# Saccharomyces cerevisiae Uncharacterized protein YCL049C (YCL049C)

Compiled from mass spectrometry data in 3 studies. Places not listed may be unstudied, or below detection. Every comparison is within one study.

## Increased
* tunicamycin (4 h) vs untreated [wild-type Saccharomyces cerevisiae cells grown in SCD medium]: quantified only in WT tunicamycin 4 h (n=4)
* tunicamycin (4 h) vs untreated, in rpn4 deletion cells [wild-type Saccharomyces cerevisiae cells grown in SCD medium]: 17× (n=4)
* rrp6 deletion vs wild type, both naive [Saccharomyces cerevisiae BY4741 rrp6 deletion cells vs Saccharomyces cerevisiae BY4741 wild-type cells]: 2.7× (n=4)
* 2 ug/ml tunicamycin (3 h) vs untreated [whole-cell homogenate of Saccharomyces cerevisiae (strain SSY122) cells grown in SCD medium]: quantified only in tunicamycin (n=3)